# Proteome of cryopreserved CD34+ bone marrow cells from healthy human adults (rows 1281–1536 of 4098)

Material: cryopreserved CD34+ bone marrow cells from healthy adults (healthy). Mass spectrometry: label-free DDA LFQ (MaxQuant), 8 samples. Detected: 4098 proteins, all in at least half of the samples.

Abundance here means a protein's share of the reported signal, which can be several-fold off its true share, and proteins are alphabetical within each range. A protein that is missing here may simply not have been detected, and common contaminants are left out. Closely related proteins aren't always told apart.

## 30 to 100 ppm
gene name	protein name
ACO1	Cytoplasmic aconitate hydratase
ACSL1	Long-chain-fatty-acid--CoA ligase 1
ADD1	Alpha-adducin
ADK	Adenosine kinase
ADNP	Activity-dependent neuroprotector homeobox protein
ADPGK	ADP-dependent glucokinase
AIMP2	Aminoacyl tRNA synthase complex-interacting multifunctional protein 2
AIP	AH receptor-interacting protein
ALAD	Delta-aminolevulinic acid dehydratase
ALDH5A1	Succinate-semialdehyde dehydrogenase, mitochondrial
ALDH7A1	Alpha-aminoadipic semialdehyde dehydrogenase
AP1G1	AP-1 complex subunit gamma-1
AP1M1	AP-1 complex subunit mu-1
AP2M1	AP-2 complex subunit mu
AP3D1	AP-3 complex subunit delta-1
APCS	Serum amyloid P-component
AQR	RNA helicase aquarius
ARHGAP25	Rho GTPase-activating protein 25
ARHGEF1	Rho guanine nucleotide exchange factor 1
ARID1A	AT-rich interactive domain-containing protein 1A
ATP1B3	Sodium/potassium-transporting ATPase subunit beta-3
ATP5ME	ATP synthase F(0) complex subunit e, mitochondrial
ATP5PF	ATP synthase peripheral stalk subunit F6, mitochondrial
BACC1	BPTF-associated chromatin complex component 1
BSG	Basigin
CARS1	Cysteine--tRNA ligase, cytoplasmic
CASP3	Caspase-3
CAVIN2	Caveolae-associated protein 2
CD36	Platelet glycoprotein 4
CD44	CD44 antigen
CDK1	Cyclin-dependent kinase 1
CDV3	Protein CDV3 homolog
CHD1L	Chromodomain-helicase-DNA-binding protein 1-like
CISD2	CDGSH iron-sulfur domain-containing protein 2
CMPK1	UMP-CMP kinase
CNOT6L	CCR4-NOT transcription complex subunit 6-like
CNP	2',3'-cyclic-nucleotide 3'-phosphodiesterase
COLGALT1	Procollagen galactosyltransferase 1
COPS2	COP9 signalosome complex subunit 2
COPS3	COP9 signalosome complex subunit 3
COPS6	COP9 signalosome complex subunit 6
COQ8A	Atypical kinase COQ8A, mitochondrial
CPPED1	Serine/threonine-protein phosphatase CPPED1
CPSF1	Cleavage and polyadenylation specificity factor subunit 1
CPSF2	Cleavage and polyadenylation specificity factor subunit 2
CPSF3	Cleavage and polyadenylation specificity factor subunit 3
CSRP1	Cysteine and glycine-rich protein 1
CTPS1	CTP synthase 1
DCAF1	DDB1- and CUL4-associated factor 1
DCTPP1	dCTP pyrophosphatase 1
DDX19A	ATP-dependent RNA helicase DDX19A
DHRS7	Dehydrogenase/reductase SDR family member 7
DNAJC11	DnaJ homolog subfamily C member 11
DNPEP	Aspartyl aminopeptidase
DNPH1	5-hydroxymethyl-dUMP N-hydrolase
DPM1	Dolichol-phosphate mannosyltransferase subunit 1
DPY30	Protein dpy-30 homolog
DR1	Protein Dr1
DRG1	Developmentally-regulated GTP-binding protein 1
DYNC1I2	Cytoplasmic dynein 1 intermediate chain 2
ECI1	Enoyl-CoA delta isomerase 1, mitochondrial
ECI2	Enoyl-CoA delta isomerase 2
ECPAS	Proteasome adapter and scaffold protein ECM29
EDF1	Endothelial differentiation-related factor 1
EIF4G2	Eukaryotic translation initiation factor 4 gamma 2
EIF5	Eukaryotic translation initiation factor 5
EIF5B	Eukaryotic translation initiation factor 5B
ELOB	Elongin-B
ERLIN2	Erlin-2
FAF2	FAS-associated factor 2
FIP1L1	Pre-mRNA 3'-end-processing factor FIP1
FKBP2	Peptidyl-prolyl cis-trans isomerase FKBP2
FLOT1	Flotillin-1
FLOT2	Flotillin-2
FNTA	Protein farnesyltransferase/geranylgeranyltransferase type-1 subunit alpha
FXR1	RNA-binding protein FXR1
GAA	Lysosomal alpha-glucosidase
GCA	Grancalcin
GIT2	ARF GTPase-activating protein GIT2
GLG1	Golgi apparatus protein 1
GNL3	Guanine nucleotide-binding protein-like 3
GORASP2	Golgi reassembly-stacking protein 2
GP1BA	Platelet glycoprotein Ib alpha chain
GP1BB	Platelet glycoprotein Ib beta chain
GPS1	COP9 signalosome complex subunit 1
GSDMD	Gasdermin-D
GSTM1	Glutathione S-transferase Mu 1
GTPBP4	GTP-binding protein 4
HDGFL2	Hepatoma-derived growth factor-related protein 2
HDHD2	Haloacid dehalogenase-like hydrolase domain-containing protein 2
HDHD3	Haloacid dehalogenase-like hydrolase domain-containing protein 3
HEBP1	Heme-binding protein 1
HIBADH	3-hydroxyisobutyrate dehydrogenase, mitochondrial
HIBCH	3-hydroxyisobutyryl-CoA hydrolase, mitochondrial
HINT2	Adenosine 5'-monophosphoramidase HINT2
HLA-DPA1	HLA class II histocompatibility antigen, DP alpha 1 chain
HM13	Signal peptide peptidase
HMOX2	Heme oxygenase 2
HSDL2	Hydroxysteroid dehydrogenase-like protein 2
HTATSF1	17S U2 SnRNP complex component HTATSF1
IGLC1	Immunoglobulin lambda constant 1
IK	Protein Red
IPO9	Importin-9
ISOC2	Isochorismatase domain-containing protein 2
IST1	IST1 homolog
ITGA6	Integrin alpha-6
JCHAIN	Immunoglobulin J chain
KATNAL2	Katanin p60 ATPase-containing subunit A-like 2
KIF2A	Kinesin-like protein KIF2A
KIF5B	Kinesin-1 heavy chain
LAMTOR3	Ragulator complex protein LAMTOR3
LGALS9	Galectin-9
LSM2	U6 snRNA-associated Sm-like protein LSm2
LSM3	U6 snRNA-associated Sm-like protein LSm3
LSM4	U6 snRNA-associated Sm-like protein LSm4
LSM8	U6 snRNA-associated Sm-like protein LSm8
LUC7L3	Luc7-like protein 3
LYAR	Cell growth-regulating nucleolar protein
LYPLA1	Acyl-protein thioesterase 1
MAP2K1	Dual specificity mitogen-activated protein kinase kinase 1
MAP4	Microtubule-associated protein 4
MBNL1	Muscleblind-like protein 1
MECP2	Methyl-CpG-binding protein 2
METAP2	Methionine aminopeptidase 2
METTL3	N(6)-adenosine-methyltransferase catalytic subunit METTL3
MGST3	Glutathione S-transferase 3, mitochondrial
MRPL37	Large ribosomal subunit protein mL37
MRPS27	Small ribosomal subunit protein mS27
MT-ATP6	ATP synthase F(0) complex subunit a
MT-CO1	Cytochrome c oxidase subunit 1
MYH14	Myosin-14
MYO1F	Unconventional myosin-If
NAE1	NEDD8-activating enzyme E1 regulatory subunit
NANS	N-acetylneuraminate-9-phosphate synthase
NCKAP1L	Nck-associated protein 1-like
NDUFA13	NADH dehydrogenase [ubiquinone] 1 alpha subcomplex subunit 13
NDUFA5	NADH dehydrogenase [ubiquinone] 1 alpha subcomplex subunit 5
NDUFB9	NADH dehydrogenase [ubiquinone] 1 beta subcomplex subunit 9
NDUFV2	NADH dehydrogenase [ubiquinone] flavoprotein 2, mitochondrial
NEK9	Serine/threonine-protein kinase Nek9
NFKB1	Nuclear factor NF-kappa-B p105 subunit
NMT1	Glycylpeptide N-tetradecanoyltransferase 1
NOC2L	Nucleolar complex protein 2 homolog
NOMO2/NOMO3	BOS complex subunit NOMO2
NPM3	Nucleoplasmin-3
NT5C2	Cytosolic purine 5'-nucleotidase
NUCB1	Nucleobindin-1
NUP62	Nuclear pore glycoprotein p62
NUP85	Nuclear pore complex protein Nup85
OSTF1	Osteoclast-stimulating factor 1
OXSR1	Serine/threonine-protein kinase OSR1
PABPC4	Polyadenylate-binding protein 4
PAFAH1B1	Platelet-activating factor acetylhydrolase IB subunit beta
PARVB	Beta-parvin
PBRM1	Protein polybromo-1
PCK2	Phosphoenolpyruvate carboxykinase [GTP], mitochondrial
PDIA5	Protein disulfide-isomerase A5
PEPD	Xaa-Pro dipeptidase
PGRMC2	Membrane-associated progesterone receptor component 2
PITRM1	Presequence protease, mitochondrial
PLEC	Plectin
PMPCA	Mitochondrial-processing peptidase subunit alpha
PMPCB	Mitochondrial-processing peptidase subunit beta
POLR2A	DNA-directed RNA polymerase II subunit RPB1
PPIF	Peptidyl-prolyl cis-trans isomerase F, mitochondrial
PPIH	Peptidyl-prolyl cis-trans isomerase H
PPP1CB	Serine/threonine-protein phosphatase PP1-beta catalytic subunit
PRKAR2A	cAMP-dependent protein kinase type II-alpha regulatory subunit
PRKCB	Protein kinase C beta type
PRPF3	U4/U6 small nuclear ribonucleoprotein Prp3
PRPF4	U4/U6 small nuclear ribonucleoprotein Prp4
PRPF40A	Pre-mRNA-processing factor 40 homolog A
PSMD5	26S proteasome non-ATPase regulatory subunit 5
PSMD8	26S proteasome non-ATPase regulatory subunit 8
PSME3	Proteasome activator complex subunit 3
PSMF1	Proteasome inhibitor PI31 subunit
PYGB	Glycogen phosphorylase, brain form
RAB27A	Ras-related protein Rab-27A
RAB29	Ras-related protein Rab-7L1
RAB3D	Ras-related protein Rab-3D
RAB8A	Ras-related protein Rab-8A
RAE1	mRNA export factor RAE1
RCSD1	CapZ-interacting protein
RNASEH2B	Ribonuclease H2 subunit B
ROCK2	Rho-associated protein kinase 2
RPS6KA3	Ribosomal protein S6 kinase alpha-3
RRP12	RRP12-like protein
RUFY1	RUN and FYVE domain-containing protein 1
SAMM50	Sorting and assembly machinery component 50 homolog
SCARB2	Lysosome membrane protein 2
SCFD1	Sec1 family domain-containing protein 1
SEC11A	Signal peptidase complex catalytic subunit SEC11A
SEH1L	Nucleoporin SEH1
SELENOH	Selenoprotein H
SEPHS1	Selenide, water dikinase 1
SF3A2	Splicing factor 3A subunit 2
SF3B5	Splicing factor 3B subunit 5
SF3B6	Splicing factor 3B subunit 6
SFXN1	Sideroflexin-1
SGTA	Small glutamine-rich tetratricopeptide repeat-containing protein alpha
SH3GLB1	Endophilin-B1
SIPA1	Signal-induced proliferation-associated protein 1
SLC25A1	Tricarboxylate transport protein, mitochondrial
SLC25A13	Electrogenic aspartate/glutamate antiporter SLC25A13, mitochondrial
SLC25A24	Mitochondrial adenyl nucleotide antiporter SLC25A24
SLC2A3/SLC2A14	Solute carrier family 2, facilitated glucose transporter member 3
SLC3A2	Amino acid transporter heavy chain SLC3A2
SMC2	Structural maintenance of chromosomes protein 2
SMS	Spermine synthase
SNX2	Sorting nexin-2
SNX3	Sorting nexin-3
SPCS1	Signal peptidase complex subunit 1
SPN	Leukosialin
SPTB	Spectrin beta chain, erythrocytic
SRSF11	Serine/arginine-rich splicing factor 11
STAT1	Signal transducer and activator of transcription 1-alpha/beta
STK10	Serine/threonine-protein kinase 10
STK26	Serine/threonine-protein kinase 26
SUGT1	Protein SGT1 homolog
SUMF2	Inactive C-alpha-formylglycine-generating enzyme 2
SUPT6H	Transcription elongation factor SPT6
SYMPK	Symplekin
TAP1	Antigen peptide transporter 1
TBL3	Transducin beta-like protein 3
TCOF1	Treacle protein
TERF2IP	Telomeric repeat-binding factor 2-interacting protein 1
THYN1	Thymocyte nuclear protein 1
TICAM2/TMED7	TIR domain-containing adapter molecule 2
TM9SF3	Transmembrane 9 superfamily member 3
TMEM109	Voltage-gated monoatomic cation channel TMEM109
TP53BP1	TP53-binding protein 1
TRIM4	E3 ubiquitin-protein ligase TRIM4
TRMT10C	tRNA methyltransferase 10 homolog C
TUBB6	Tubulin beta-6 chain
TUBG1/TUBG2	Tubulin gamma-1 chain
UBA6	Ubiquitin-like modifier-activating enzyme 6
UBA7	Ubiquitin-like modifier-activating enzyme 7
UBAP2L	Ubiquitin-associated protein 2-like
UBR4	E3 ubiquitin-protein ligase UBR4
UFL1	E3 UFM1-protein ligase 1
UMPS	Uridine 5'-monophosphate synthase
UQCRH	Cytochrome b-c1 complex subunit 6, mitochondrial
USP10	Ubiquitin carboxyl-terminal hydrolase 10
USP39	Ubiquitin carboxyl-terminal hydrolase 39
USP48	Ubiquitin carboxyl-terminal hydrolase 48
VPS11	Vacuolar protein sorting-associated protein 11 homolog
VPS13C	Intermembrane lipid transfer protein VPS13C
VPS4B	Vacuolar protein sorting-associated protein 4B
VTA1	Vacuolar protein sorting-associated protein VTA1 homolog
WDR43	WD repeat-containing protein 43
WDR5	WD repeat-containing protein 5
XPO5	Exportin-5
XPO7	Exportin-7
XPOT	Exportin-T
ZC3HAV1	Zinc finger CCCH-type antiviral protein 1
ZMPSTE24	CAAX prenyl protease 1 homolog